## Protein S100 (S100A1) in Chlorocebus sabaeus

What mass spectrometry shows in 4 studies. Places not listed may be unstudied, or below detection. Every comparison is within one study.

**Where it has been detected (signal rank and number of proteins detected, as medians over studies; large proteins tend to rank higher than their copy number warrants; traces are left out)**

- Vero E6 cells (Chlorocebus sabaeus with Severe acute respiratory syndrome coronavirus 2); rank 1500 of 4400 (3 studies, 1000 to 2100)
- Vero E6 cells; rank 2100 of 6100 (1 study)
- COS-7 cells; rank 3800 of 7900 (1 study)